Pecr (Peroxisomal trans-2-enoyl-CoA reductase), Mus musculus [Q99MZ7]

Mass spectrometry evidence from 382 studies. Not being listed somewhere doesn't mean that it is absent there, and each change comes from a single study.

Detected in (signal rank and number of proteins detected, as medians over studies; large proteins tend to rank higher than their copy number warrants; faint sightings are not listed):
• late 1-cell embryo: #26 of 5200 (2 studies, 17 to 35)
• late 2-cell embryo: #28 of 5200 (2 studies, 20 to 35)
• MII oocytes: #28 of 3800 (4 studies, 23 to 82)
• morula: #22 of 2400 (4 studies, 17 to 66)
• germinal vesicle oocytes: #28 of 3800 (2 studies, 25 to 32)
• 8-cell embryo: #22 of 1900 (4 studies, 19 to 26)
• 1-cell embryo: #26 of 2000 (2 studies, 24 to 28)
• 4-cell embryo: #26 of 1700 (4 studies, 23 to 31)
• full-grown oocytes: #38 of 3200 (2 studies, 36 to 39)
• kidney tubules: #54 of 6100 (2 studies, 40 to 68)
• oocytes: #32 of 2000 (9 studies, middle half 24 to 55)
• 2-cell embryo: #32 of 1800 (2 studies, 30 to 33)
• metaphase II oocytes: #30 of 1600 (1 study)
• blastocyst: #63 of 4200 (5 studies, 35 to 2000)
• mini-oocytes: #81 of 6000 (1 study)
• kidney: #200 of 4600 (28 studies, middle half 110 to 310)
• hepatocytes: #260 of 3600 (6 studies, 110 to 1900)
• kidney cortex: #200 of 1700 (2 studies, 75 to 320)
• kidney glomerulus: #450 of 8800 (1 study)
• liver: #420 of 4400 (98 studies, middle half 330 to 530)
• kidney (Mus musculus with Mouse kidney parvovirus): #350 of 2100 (1 study)
• oocytes and preimplantation embryos: #410 of 2600 (1 study)
• primary hepatocytes: #740 of 4900 (2 studies, 220 to 1300)
• lacrimal gland: #420 of 1500 (1 study)
• abscess interface (Mus musculus with Staphylococcus aureus): #550 of 2200 (1 study)
• glomerulus: #770 of 4200 (5 studies, 480 to 1100)
• urine: #570 of 2000 (1 study)
• glomeruli: #1300 of 9700 (1 study)
• splenic red pulp macrophages: #1300 of 6400 (1 study)
• skeletal muscle fibers: #780 of 1800 (1 study)
• kidney abscess (Mus musculus with Staphylococcus aureus): #850 of 2100 (1 study)
• Y1 cells: #1100 of 3400 (1 study)
• ovary: #1600 of 6900 (2 studies, 990 to 2200)
• cancer-associated fibroblasts: #1500 of 5500 (1 study)
• embryo: #1500 of 5400 (2 studies, 35 to 3000)
• pancreas: #1800 of 7000 (3 studies, 1200 to 1800)
• microglia: #1700 of 6100 (8 studies, middle half 1300 to 2000)
• small intestine epithelium: #1500 of 4200 (2 studies, 1100 to 1900)
• cardiomyocytes: #1800 of 5800 (2 studies, 1700 to 1800)
• brown adipose tissue: #1600 of 4600 (7 studies, 1200 to 2000)
• pancreatic islets: #1800 of 5700 (6 studies, 1200 to 3600)
• Paneth cells: #1700 of 4600 (1 study)
• pluripotent stem cells: #2100 of 7000 (1 study)
• leukemia stem cells: #2000 of 6100 (2 studies, 1600 to 2400)
• subcutaneous adipose tissue: #2000 of 6200 (2 studies, 1800 to 2200)
• CGR8 cells: #2100 of 6000 (1 study)
• LLC cells: #2000 of 5500 (1 study)
• muscle: #1600 of 3500 (1 study)
• Paneth cells (Mus musculus with Salmonella enterica): #1900 of 4600 (1 study)
• lung fibroblasts: #2300 of 7100 (1 study)
• skeletal muscle: #1800 of 3900 (4 studies, 1000 to 3200)
• tibialis anterior muscle: #1600 of 3000 (1 study)
• back skin dermis: #1200 of 1900 (1 study)
• LM3 cells: #2200 of 5800 (1 study)
• visceral adipose tissue: #2300 of 6400 (2 studies, 2100 to 2500)
• cortical thymic epithelial cells: #1600 of 2900 (1 study)
• pancreatic epithelial cells: #2100 of 5400 (1 study)
• C2C12 cells: #2300 of 6100 (2 studies, 2000 to 2600)
• spinal cord stem cell cultures: #2600 of 7700 (1 study)
• mIMCD-3 cells: #2100 of 5100 (2 studies, 1200 to 3100)
• N9 microglia: #2400 of 6300 (1 study)
• adipose tissue: #2500 of 6500 (1 study)
• reprogrammed hepatocytes: #1900 of 3800 (1 study)
• BV-2 cells: #2700 of 7100 (2 studies, 2000 to 3300)
• immortalized bone marrow-derived macrophages: #2500 of 6300 (1 study)
• right ventricle: #2200 of 4900 (2 studies, 2100 to 2400)
• left ventricle: #2200 of 4900 (3 studies, 2200 to 2600)
• gastruloids: #2300 of 5000 (1 study)
• cultured microglia: #2800 of 7000 (1 study)
• neuroblastoma tumor: #3000 of 8200 (2 studies, 2500 to 3600)
• quadriceps muscle: #2300 of 4700 (2 studies, 1600 to 3000)
• gonadal adipose tissue: #2700 of 6400 (1 study)
• colon epithelial cells: #2800 of 6800 (3 studies, 2500 to 3700)
• Hepa 1-6 cells: #2700 of 6100 (2 studies, 1800 to 3500)
• mesangial cells: #2000 of 3500 (1 study)
• intestinal epithelial cells: #2900 of 7300 (1 study)
• jejunum: #2500 of 5400 (3 studies, 1600 to 5200)
• heart left ventricle: #2400 of 5000 (3 studies, 2300 to 2700)
• C2C12 myotubes: #2100 of 3700 (2 studies, 1800 to 2300)
• hepatoma cells: #3200 of 8600 (1 study)
• submandibular gland: #2100 of 3900 (1 study)
• embryonic stem cells: #2400 of 5000 (22 studies, middle half 1800 to 2800)
• liver sinusoidal endothelial cells: #2800 of 6500 (1 study)
• MIN6 cells: #3100 of 8300 (1 study)
• iKras PDAC cells: #2500 of 5100 (1 study)
• AML12 cells: #2700 of 5800 (2 studies, 2400 to 2900)
• tenocytes: #2800 of 6200 (1 study)
• heart: #2500 of 4800 (14 studies, middle half 2200 to 3100)
• intestinal organoids: #2600 of 5300 (2 studies, 2600 to 2700)
• left atrium: #2600 of 5300 (2 studies, 1800 to 3500)
• epididymal white adipose tissue: #2700 of 5500 (4 studies, 2500 to 3400)
• testis: #3000 of 6600 (6 studies, 1100 to 5400)
• Neuro-2a cells: #3100 of 6900 (3 studies, 1100 to 4200)
• spermatogonia: #2900 of 5900 (2 studies)
• colon (Mus musculus with Citrobacter rodentium): #2600 of 4700 (1 study)
• right atrium: #2800 of 5500 (2 studies, 1900 to 3600)
• soleus muscle: #2600 of 5000 (3 studies, 2100 to 3000)
• somites: #3200 of 7500 (1 study)
• MH22a cells: #3000 of 6300 (1 study)
• sperm: #2500 of 4200 (3 studies, 1700 to 2900)
• kidney medullary cells: #2500 of 4200 (1 study)
• astrocytes: #3000 of 6100 (1 study)
• embryonic fibroblasts: #3100 of 6700 (13 studies, middle half 2800 to 3700)
• sublingual gland: #2400 of 3900 (1 study)
• spleen: #3400 of 8100 (5 studies, 2400 to 5300)
• gonadal white adipocytes: #3300 of 7600 (1 study)
• MEF cells: #2700 of 5100 (1 study)
• intestine: #3400 of 7600 (3 studies, 1400 to 3400)
• gastrocnemius muscle: #2400 of 4000 (2 studies, 1900 to 3000)
• Pfa1 cells: #2500 of 4100 (1 study)
• NSC-34 cells: #3100 of 6300 (1 study)
• glomerular endothelial cells: #2500 of 4000 (1 study)
• nucleus pulposus: #2600 of 4300 (1 study)
• bone marrow neutrophils: #2300 of 3400 (1 study)
• J774A.1 cells: #3100 of 5900 (1 study)
• stomach: #3500 of 7700 (3 studies, 2700 to 4100)
• alveolar type 2 cells: #2500 of 3700 (1 study)
• retinal progenitor cells: #2800 of 4700 (1 study)
• pancreatic cancer organoids: #2900 of 5100 (1 study)
• posterior presomitic mesoderm: #3500 of 7400 (1 study)
• GT1-7 cells: #2500 of 3700 (1 study)
• anterior presomitic mesoderm: #3600 of 7500 (1 study)
• preCFU-E bone marrow progenitors: #2800 of 4400 (1 study)
• IMG microglial cells: #3800 of 7700 (2 studies, 3000 to 4600)
• paw skin: #3600 of 6900 (2 studies, 3500 to 3700)
• CD8+ T cells: #3700 of 7100 (7 studies, 2600 to 4400)
• small intestine: #3400 of 6000 (2 studies, 3100 to 3700)
• ileum: #3400 of 6100 (1 study)
• primary myoblasts: #3100 of 5000 (2 studies, 2200 to 4100)
• lineage-negative bone marrow cells: #2800 of 4000 (1 study)
• gastric epithelial cells: #2900 of 4400 (1 study)
• podocytes: #3300 of 5500 (2 studies, 2000 to 4700)
• blood progenitor cells: #4100 of 8300 (1 study)
• colon epithelium (Mus musculus with Citrobacter rodentium): #3700 of 6300 (1 study)
• lung: #4100 of 7900 (3 studies, 2800 to 5300)
• ML-1 cells: #3900 of 7100 (1 study)
• thoracic aorta: #4100 of 7900 (1 study)
• colon: #4200 of 8200 (4 studies, 2300 to 5100)
• pancreatic cancer cells: #4000 of 7100 (1 study)
• spinal cord macrophages: #4400 of 8400 (1 study)
• subcutaneous white adipose tissue: #3700 of 6100 (3 studies, 2900 to 4000)
• E0771 cells: #3800 of 6000 (1 study)
• CD4+ T cells: #4200 of 7100 (4 studies, 3700 to 4600)
• round spermatids: #4200 of 7000 (1 study)
• cortical astrocytes: #4000 of 6500 (1 study)
• peritoneal macrophages: #4100 of 6800 (1 study)
• proximal colon: #3900 of 5900 (1 study)
• activated B cells: #4500 of 7800 (2 studies, 3800 to 5200)
• distal colon: #3900 of 6000 (1 study)
• sciatic nerve: #4300 of 7100 (2 studies, 3900 to 4800)
• small cell lung cancer cells: #3900 of 5700 (1 study)
• head: #3900 of 5800 (1 study)
• T cells: #4500 of 7400 (1 study)
• spermatocytes: #4300 of 7000 (1 study)
• B16-F10 cells: #4500 of 7400 (1 study)
• large intestine: #4500 of 7300 (1 study)
• thymus: #4700 of 8000 (1 study)
• mammary xenograft tumor (Homo sapiens with Mus musculus): #4700 of 8100 (1 study)
• NIH-3T3 cells: #4400 of 6800 (3 studies, 2900 to 4500)
• embryo head: #4700 of 7400 (1 study)
• B cells: #4800 of 7500 (1 study)
• forebrain: #5100 of 7600 (1 study)
• primary neurons: #5700 of 9200 (1 study)
• dorsal root ganglion: #6100 of 8800 (2 studies, 5400 to 6700)

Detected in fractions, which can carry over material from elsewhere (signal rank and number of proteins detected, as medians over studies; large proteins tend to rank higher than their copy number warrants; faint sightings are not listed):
• kidney, nuclear extract: #150 of 7200 (1 study)
• primary hepatocytes, culture medium: #140 of 2900 (1 study)
• liver, nuclear extract: #260 of 6500 (1 study)
• liver, mitochondria: #140 of 1800 (8 studies, middle half 76 to 160)
• kidney, mitochondria: #140 of 1600 (1 study)
• liver, cytoplasm: #320 of 6600 (1 study)
• liver, extracellular matrix: #280 of 2800 (1 study)
• liver, membranes: #360 of 3500 (1 study)
• liver, extracellular vesicles: #240 of 1400 (1 study)
• kidney tubular epithelial cells, mitochondria: #260 of 1400 (1 study)
• primary hepatocytes, insoluble fraction: #400 of 2200 (1 study)
• kidney, extracted fraction: #410 of 2300 (1 study)
• stem cells, chromatin: #690 of 4300 (1 study)
• heart, mitochondria: #770 of 3000 (1 study)
• liver, post-nuclear supernatant: #1100 of 3800 (1 study)
• bone marrow, membranes: #2400 of 8900 (1 study)

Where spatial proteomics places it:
• peroxisome: kidney, liver, tibialis anterior muscle, E14TG2a cells

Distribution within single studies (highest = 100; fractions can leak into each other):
• 4-cell embryo 100, 1-cell embryo 92, 8-cell embryo 92, metaphase II oocytes 92, down to blastocyst 31
• left ventricle 100, right ventricle 96, left atrium 37, right atrium 34
• kidney 100, liver 59, heart 40, telencephalon 38, down to spleen 21
• kidney 100, liver 32, brain 14
• kidney 100, lung 1
• morula 100, 4-cell embryo 100, 8-cell embryo 97, late 2-cell embryo 90, down to blastocyst 35
• microglia 100, BV-2 cells 34, cultured microglia 18
• kidney 100, liver 37, brain 8
• kidney 100, liver 21, gonadal adipose tissue 2, small intestine 2, down to brain 1
• fractions of neural stem cells: nucleus 100, whole 52, cytosol 33
• fractions of 4T1 cells: 2800 g pellet 100, motile vesicles 86, blebbisomes 65, large extracellular vesicles 32, down to small extracellular vesicles 3

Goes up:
• LPS + IL-4 stimulation vs naive [primary B cells from mouse lymph nodes, activated in culture]: 5× (n=3)
• activated vs naive [primary B cells from mouse lymph nodes]: 2.2× (n=3)
• LPS and IL-4 (24 h) vs naive [CD19+ B cells sorted from lymph nodes of adult C57BL/6 mice]: 3.2× (n=3)
• TLR9 ligand added vs none, in wild-type B cells stimulated with anti-IgM and anti-CD40 [splenic CD23+ B cells from mice, purified and stimulated in vitro]: 1.6× (n=4)
• TLR9 ligand added vs none, in Rock1 knockout B cells stimulated with anti-IgM and anti-CD40 [splenic CD23+ B cells from mice, purified and stimulated in vitro]: 1.6× (n=4)
• anti-CD40 + IL-4 (40 h) vs naive [B cells purified from lymph nodes of adult C57BL/6 mice]: 2× (n=3)
• anti-IgM (40 h) vs naive [B cells purified from lymph nodes of adult C57BL/6 mice]: 2.5× (n=3)
• anti-IgM + anti-CD40 (40 h) vs naive [B cells purified from lymph nodes of adult C57BL/6 mice]: 2.8× (n=3)
• anti-IgM + anti-CD40 + IL-4 (40 h) vs naive [B cells purified from lymph nodes of adult C57BL/6 mice]: 3.2× (n=3)
• anti-IgM + IL-4 (40 h) vs naive [B cells purified from lymph nodes of adult C57BL/6 mice]: 2.5× (n=3)
• Emc3 knockout vs floxed control [brown adipose tissue of mice]: 1.6× (n=3)
• CD3/CD28 activation for 24 h vs non-stimulated, empty vector [primary CD4+ T cells from mice transduced with an empty vector]: 1.8× (n=4)
• CD3/CD28 activation for 48 h vs non-stimulated, empty vector [primary CD4+ T cells from mice transduced with an empty vector]: 1.7× (n=4)
• SGC-0946 vs DMSO [mouse CD8 T cells activated and expanded in culture for 8 days]: 1.8× (n=4)
• CD3/CD28 stimulation for 48 h vs not stimulated, Foxk1 knockout [CD8+ T cells from wild-type mice]: 1.6× (n=4)
• CYLD-deficient vs wild-type, day 3 of reprogramming [mouse embryonic fibroblasts and early iPSC colonies during reprogramming with Yamanaka factors]: 1.7× (n=3)
• CYLD-deficient vs wild-type, day 4 of reprogramming [mouse embryonic fibroblasts and early iPSC colonies during reprogramming with Yamanaka factors]: 2× (n=3)
• day 3 vs day 0 of reprogramming, wild-type [mouse embryonic fibroblasts and early iPSC colonies during reprogramming with Yamanaka factors]: 2.1× (n=3)
• day 3 vs day 0 of reprogramming, CYLD-deficient [mouse embryonic fibroblasts and early iPSC colonies during reprogramming with Yamanaka factors]: 2.4× (n=3)
• serum/LIF steady state vs 2iL ground state [mouse E14Tg2a embryonic stem cells]: 1.5× (n=3)
• CHIR99021 only (PD0325901 withdrawn) for 3 days vs 2iL [mouse E14Tg2a embryonic stem cells]: 2.2× (n=3)
• PD0325901 only (CHIR99021 withdrawn) for 3 days vs 2iL [mouse E14Tg2a embryonic stem cells]: 1.7× (n=3)
• Polrmt knockout vs control [Percoll-purified mitochondria from hearts of mice]: quantified only in Polrmt KO (n=9)
• 4 weeks vs 1 week of age [kidney of C57BL/6J mice]: 4× (n=10)
• 4 weeks vs 1 week of age [liver of C57BL/6J mice]: 1.6× (n=10)
• p62 T352A knock-in vs p62 wild type, both with hepatocyte Atg7 knockout [cytoplasmic fraction of livers from 3-month-old C57BL/6 mice]: 1.7×
• postnatal day 5 vs day 2 [oocytes isolated from mouse ovaries]: 21× (n=6)
• postnatal day 10 vs day 5 [oocytes isolated from mouse ovaries]: 2.1× (n=6)
• postnatal day 15 vs day 10 [oocytes isolated from mouse ovaries]: 2.3× (n=6)
• beta-cell Atg7 knockout vs littermate control [islets of Langerhans from young adult mice]: 2× (n=3)
• early diplotene vs late pachytene spermatocytes [sorted male germ cells from mouse testis]: quantified only in Early diplotene (n=3)
• cold (5 °C) vs thermoneutral (30 °C), 3 weeks [subcutaneous white adipose tissue of male C57BL/6J mice]: 1.9× (n=5)

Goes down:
• Myc knockout vs control [splenic follicular B cells from mice, sorted and activated in culture with anti-IgM and IL-4 for 24 h]: 2.6× (n=3)
• blastocyst vs full-grown oocyte [blastocysts from C57BL/6J female x PWK/PhJ male mice, cultured in vitro from 8-cell embryos vs full-grown oocytes of C57BL/6J female mice]: 6.8× (n=2)
• mTOR inhibitor (5 days) vs normal E4.5 [single pre-implantation mouse embryos]: 1.7× (n=4)
• Compound 27 Elovl1 inhibitor (7 days) vs vehicle [membrane fraction of bone marrow cells from INR leukemic mice co-cultured with bone marrow endothelial cells]: 1.7× (n=3)
• diet-induced obesity (high-fat diet) vs normal chow control [brown adipose tissue of adult male C57BL/6J mice]: 1.6× (n=6)
• FOXK1 overexpression vs empty vector, both activated with CD3/CD28 for 48 h [primary CD4+ T cells from mice transduced with a Foxk1 vector vs primary CD4+ T cells from mice transduced with an empty vector]: 1.8× (n=4)
• epiblast-like cells (48 h differentiation) vs naive embryonic stem cells, both wild type [epiblast-like cells differentiated for 48 h from mouse J1 embryonic stem cells vs naive mouse J1 embryonic stem cells cultured in 2i/LIF]: 2× (n=3)
• 48 h vs 0 h [mouse embryonic stem cell-derived gastruloids]: 1.6× (n=3)
• 72 h vs 0 h [mouse embryonic stem cell-derived gastruloids]: 2.5× (n=3)
• 96 h vs 0 h [mouse embryonic stem cell-derived gastruloids]: 3.1× (n=3)
• 120 h vs 0 h [mouse embryonic stem cell-derived gastruloids]: 3× (n=3)
• high-fat diet-induced obesity vs chow-fed control [inguinal white adipose tissue of adult male C57BL/6J mice]: quantified only in chow control (n=5)
• unilateral ureteral obstruction vs sham operation [kidney of adult mice]: 5.9× (n=5)
• ischemia-reperfusion injury vs sham, both on methionine-deprived diet [kidney of male mice]: 1.7× (n=3)
• DEN-induced tumor vs saline-treated liver [mitochondria isolated from liver of adult C3H/HeJ mice]: 4.1× (n=8)
• DEN-induced tumor vs nontumor tissue of DEN-treated mice [mitochondria isolated from liver of adult C3H/HeJ mice]: 2.4× (n=9)
• Apc/Smad4 intestinal cancer cachexia vs wild-type littermates, females [liver of C57BL/6N-background mice]: 1.4× (n=2)
• Apc/Smad4 intestinal cancer cachexia vs wild-type littermates, males [liver of C57BL/6N-background mice]: 1.5× (n=2)
• SEKI melanoma xenograft cachexia vs tumour-free controls, females [liver of BALB/c nude mice]: 1.4× (n=2)
• CCl4 vs olive oil control [liver of male C57BL/6 mice]: 1.4× (n=3)
• hepatocyte Tsc1 knockout with RagA GTP vs wild type [livers of adult female mice after 24 h fasting]: 1.4× (n=4)
• advanced NASH (fibrotic) vs normal [liver of mice]: 1.6× (n=8)
• liver-specific Lonp1 knockout vs wild type [liver of mice]: 2.3× (n=3)
• 450 mOsm/l medium vs 350 mOsm/l control, both at 37 °C [quiescent primary lung fibroblasts from mice, grown to confluence in culture]: 1.4× (n=2)
• 4F mini-oocytes (day 21) vs in vivo fully grown oocytes [oocyte-like cells (mini-oocytes) induced in culture from mouse embryonic stem cells vs fully grown oocytes collected from ovaries of mice]: 3.3× (n=3)
• 8F mini-oocytes (day 21) vs in vivo fully grown oocytes [oocyte-like cells (mini-oocytes) induced in culture from mouse embryonic stem cells vs fully grown oocytes collected from ovaries of mice]: 5.2× (n=3)
• chronic hypoxia vs standard chow diet (normoxia) [right ventricle of adult mice]: 1.6× (n=4)
• 4 weeks vs 1 week of age [spleen of C57BL/6J mice]: 1.5× (n=10)

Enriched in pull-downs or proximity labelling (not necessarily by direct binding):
• photocatalyst CAT-S labeling vs no-catalyst control [streptavidin pull-downs of mitochondrial proximity-labeled proteins from dissociated kidney cells of healthy C57BL/6 mice]: 2× (n=3)
• FLAG-Egr1-uORF pull-down vs NIF control pull-down, without cLTP [anti-FLAG pull-downs from cultured mouse primary neurons]: 4.4× (n=3)
• FLAG-Egr1-uORF pull-down vs NIF control pull-down, with 1 h cLTP [anti-FLAG pull-downs from cultured mouse primary neurons]: 5.9× (n=3)

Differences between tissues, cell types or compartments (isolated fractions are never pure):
• MoVes vs small EVs [extracellular vesicles from mouse 4T1 breast cancer cells]: 27× higher (n=3)
• MoVes vs large EVs [extracellular vesicles from mouse 4T1 breast cancer cells]: 2.3× higher (n=3)
• abscess interface vs cortex, 10 days post infection [Mus musculus]: 45× lower (n=2)
• cTECs vs mTECs [Mus musculus]: 1.5× higher (n=3)
• kidney vs brain [Mus musculus]: 7× higher (n=2)
• kidney vs brain [Mus musculus]: 13× higher (n=2)
• kidney vs liver, ZT7 [Mus musculus nuclear extract]: 2.4× higher (n=3)
• abscess vs cortex, 4 days post infection [Mus musculus]: 4.4× lower (n=3)
• abscess vs cortex, 10 days post infection [Mus musculus]: quantified only in Cortex 10 dpi (n=2)
• left atrium vs left ventricle [heart tissue of mice]: 2.7× lower (n=3)
• liver vs kidney [Mus musculus]: 1.8× lower (n=4)
• liver vs brain [Mus musculus]: 2.3× higher (n=2)
• liver vs brain [Mus musculus]: 4.9× higher (n=2)
• lung vs kidney [Mus musculus]: 3900× lower (n=3)
• lung vs liver [Mus musculus membranes]: 13× lower (n=3)
• lung vs liver, ZT7 [Mus musculus nuclear extract]: 110× lower (n=3)
• lung vs liver, ZT10 [Mus musculus nuclear extract]: 170× lower (n=3)
• nucleus vs whole cell input [mouse neural stem cells]: 1.9× higher (n=4)
• nucleus vs cytosol [mouse neural stem cells]: 3× higher (n=4)
• right atrium vs right ventricle [heart tissue of mice]: 2.8× lower (n=3)
• epithelial cell-enriched fraction vs whole jejunum tissue [Mus musculus]: 1.6× higher (n=9)